Title: Small molecules identified in pork salami by positive-mode LC-MS/MS

Pork salami, a fermented and cured sausage, was extracted with ethanol and analysed by reversed-phase LC-MS/MS in positive ion mode. Compounds were named by matching fragment spectra to reference libraries, so only a subset of its chemistry appears.

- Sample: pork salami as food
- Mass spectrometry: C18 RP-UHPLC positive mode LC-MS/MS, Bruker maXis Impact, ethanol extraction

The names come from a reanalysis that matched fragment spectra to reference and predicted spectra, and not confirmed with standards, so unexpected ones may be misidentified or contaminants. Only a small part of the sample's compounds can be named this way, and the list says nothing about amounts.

Asp-Phe; Carnosine; Glycerophosphocholine; Histidine; Methionine; N-Lactoyl-phenylalanine; Phenylalanine; Piperine; Piperylin; Tryptophan; Tyrosine; Tyrosyl-proline.
Valylproline.

Piperine and piperylin are black pepper alkaloids, so they most likely come from the spice added to the sausage and not from the meat itself. Carnosine is a dipeptide abundant in pork muscle. The short peptides such as Tyr-Pro and Val-Pro, and N-lactoyl-phenylalanine, fit protein breakdown and lactic fermentation during curing.